# dnaJ – Chaperone protein DnaJ, Bordetella pertussis [Q7VVY3]

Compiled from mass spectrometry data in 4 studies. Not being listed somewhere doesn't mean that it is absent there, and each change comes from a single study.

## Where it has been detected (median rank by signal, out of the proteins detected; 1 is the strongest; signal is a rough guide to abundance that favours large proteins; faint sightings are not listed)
cultured cells: #330 of 1500 (4 studies, 110 to 610)

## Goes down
Bordetella pertussis Tohama I cultured in Steiner-Scholte medium | hfq deletion vs wild type, both in iron-replete medium | 3× (n=4)
Bordetella pertussis Tohama I cultured in Steiner-Scholte medium | iron-depleted vs iron-replete medium, wild type | 3.4× (n=4)